Title: Arabidopsis thaliana SSL10, Protein STRICTOSIDINE SYNTHASE-LIKE 10

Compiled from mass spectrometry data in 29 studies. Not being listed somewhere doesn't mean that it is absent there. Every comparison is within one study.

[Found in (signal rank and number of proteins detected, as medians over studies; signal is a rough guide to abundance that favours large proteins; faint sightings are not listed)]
seed: no. 770 of 4400 (2 studies, 640 to 910)
cultured cells: no. 1300 of 3500 (3 studies, 780 to 1600)
root: no. 1900 of 6600 (5 studies, 1000 to 4100)
rosette: no. 1700 of 4600 (2 studies, 1400 to 1900)
shoot: no. 2200 of 6000 (3 studies, 1100 to 3000)
seedling: no. 2000 of 4900 (9 studies, middle half 1800 to 2900)
cell suspension culture: no. 2300 of 4800 (1 study)
leaf: no. 2200 of 3400 (2 studies, 1500 to 3000)
leaf epidermis (Arabidopsis thaliana with Fusarium graminearum): no. 2400 of 3600 (1 study)
whole plant: no. 2900 of 5400 (4 studies, 1800 to 5200)

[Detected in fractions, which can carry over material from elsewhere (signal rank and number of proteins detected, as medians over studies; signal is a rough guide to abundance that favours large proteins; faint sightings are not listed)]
seed, polysomes: no. 890 of 5300 (1 study)
seed, monosomes: no. 1300 of 6300 (1 study)

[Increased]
seeds of Arabidopsis thaliana accession Cvi-0 vs seeds of Arabidopsis thaliana accession Col-0; Cvi-0 vs Col-0, imbibed seeds, monosomal fraction: 7.5-fold (n=3)
seeds of Arabidopsis thaliana accession Cvi-0 vs seeds of Arabidopsis thaliana accession Col-0; Cvi-0 vs Col-0, imbibed seeds, polysomal fraction: 3.1-fold (n=3)

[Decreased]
seeds of Arabidopsis thaliana accession Col-0; imbibed (48 h) vs after-ripened seeds, monosomal fraction: 4.2-fold (n=3)
Arabidopsis thaliana Col-0 plants; carbon starvation vs control with carbon: 2.4-fold (n=4)
Arabidopsis thaliana Col-0 plants; nitrogen starvation vs control with nitrogen: 5.6-fold (n=4)
Arabidopsis thaliana plants; carbon starvation vs control with carbon, in atg5 knockout: 1.8-fold (n=4)
Arabidopsis thaliana plants; nitrogen starvation vs control with nitrogen, in atg5 knockout: 2.2-fold (n=4)
Arabidopsis thaliana plants; nitrogen starvation vs control with nitrogen, in atg7 knockout: 13-fold (n=4)